RGD1564804 Similar to chromosome 1 open reading frame 50 in Rattus norvegicus

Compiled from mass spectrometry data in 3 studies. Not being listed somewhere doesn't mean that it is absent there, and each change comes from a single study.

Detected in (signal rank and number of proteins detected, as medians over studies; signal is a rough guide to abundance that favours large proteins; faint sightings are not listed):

right atrium — #3700 of 5700 (1 study)
left atrium — #3700 of 5600 (1 study)
neurointermediate lobe of pituitary — #4700 of 7400 (2 studies, 4200 to 5200)